## acdh-11, Acyl-CoA dehydrogenase family member 11 in Caenorhabditis elegans

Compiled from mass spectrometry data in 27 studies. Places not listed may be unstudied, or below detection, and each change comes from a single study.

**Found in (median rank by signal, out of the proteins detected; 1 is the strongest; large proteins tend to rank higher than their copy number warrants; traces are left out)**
* dauer larva	#540 of 3100 (1 study)
* whole worm	#390 of 1400 (1 study)
* young adult	#910 of 5200 (2 studies, 700 to 1100)
* intestine	#650 of 2100 (1 study)
* whole animal	#1100 of 4700 (4 studies, 980 to 1600)
* gravid adult	#1000 of 3400 (1 study)
* L4 larva	#1400 of 6000 (1 study)
* whole body	#1300 of 5100 (8 studies, middle half 1100 to 1400)
* whole organism	#1200 of 4100 (6 studies, 860 to 2400)
* adult worm	#910 of 2100 (1 study)
* larva	#1300 of 3300 (1 study)

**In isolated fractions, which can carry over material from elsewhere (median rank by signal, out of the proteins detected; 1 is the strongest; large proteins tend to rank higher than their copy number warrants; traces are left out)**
* whole-animal lysate, insoluble fraction	#270 of 2700 (1 study)
* whole-animal lysate, soluble fraction	#560 of 4000 (1 study)
* whole animal, insoluble fraction	#1100 of 3900 (1 study)
* L4 larva, mitochondria	#1700 of 5900 (1 study)

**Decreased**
* whole daf-2(e1370) mutant Caenorhabditis elegans larvae | L3 larvae (exiting dauer) vs dauer larvae | 6.5-fold (n=3)
* soluble fraction of lysate from non-synchronized hsp-17 deletion Caenorhabditis elegans heated at 37 °C | added Sip1 vs no added chaperone | 1.5-fold (n=4)
* whole adult C. elegans worms | day 5 vs day 1 of adulthood, wild type | 1.5-fold (n=4)
* whole adult C. elegans worms | day 15 vs day 1 of adulthood, wild type | 1.7-fold (n=4)

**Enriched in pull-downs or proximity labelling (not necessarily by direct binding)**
* immunoprecipitates from wild-type Caenorhabditis elegans at day 5 of adulthood | anti-Lys48-linked polyubiquitin IP vs anti-FLAG control IP | quantified only in K48 polyUb IP (n=3)

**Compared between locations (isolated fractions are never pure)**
* Caenorhabditis elegans | gonad vs intestine, tissue pooled from five worms | 17-fold lower (n=4)